# Streptomyces coelicolor pepA Probable cytosol aminopeptidase

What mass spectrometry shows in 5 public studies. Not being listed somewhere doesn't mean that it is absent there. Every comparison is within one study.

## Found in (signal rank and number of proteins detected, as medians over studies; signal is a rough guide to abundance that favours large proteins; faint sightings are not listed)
• cultured cells | no. 140 of 1900 (4 studies, 38 to 190)

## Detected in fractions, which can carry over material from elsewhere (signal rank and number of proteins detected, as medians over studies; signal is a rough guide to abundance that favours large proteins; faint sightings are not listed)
• cultured cells, 70S ribosome fraction | no. 47 of 380 (1 study)

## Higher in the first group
• wblC deletion vs wild type, both treated with tetracycline — 70S ribosome fractions from Streptomyces coelicolor A3(2) wblC deletion mutant cells vs 70S ribosome fractions from wild-type Streptomyces coelicolor A3(2) cells — 31x (n=4)